Secreted frizzled-related protein 3 (FRZB) in Sus scrofa [A0A4X1SQG3]

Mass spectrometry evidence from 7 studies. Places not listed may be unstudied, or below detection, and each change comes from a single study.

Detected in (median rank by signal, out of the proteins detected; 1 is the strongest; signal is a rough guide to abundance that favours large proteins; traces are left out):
articular cartilage | rank 34 of 520 (1 study)
pituitary gland | rank 310 of 6400 (1 study)
longissimus dorsi muscle | rank 1800 of 5100 (1 study)
heart | rank 1500 of 2400 (1 study)
granulosa cells | rank 2700 of 4300 (1 study)
left ventricle | rank 3400 of 5000 (1 study)
anterior pituitary cells | rank 4200 of 6400 (1 study)